Title: Homo sapiens KCNH6 – Voltage-gated inwardly rectifying potassium channel KCNH6

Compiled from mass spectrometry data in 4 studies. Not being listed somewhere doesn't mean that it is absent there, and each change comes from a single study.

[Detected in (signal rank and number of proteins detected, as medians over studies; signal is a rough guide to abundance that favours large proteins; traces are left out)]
COR-L24 cells [rank 1200 of 8500 (1 study)]
cardiac organoids [rank 2400 of 6600 (1 study)]
D283 Med cells [rank 5000 of 9600 (1 study)]
Merkel cell carcinoma xenograft tumor (Homo sapiens with Mus musculus) [rank 6600 of 11000 (1 study)]

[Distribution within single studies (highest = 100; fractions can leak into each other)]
COR-L24 cells 100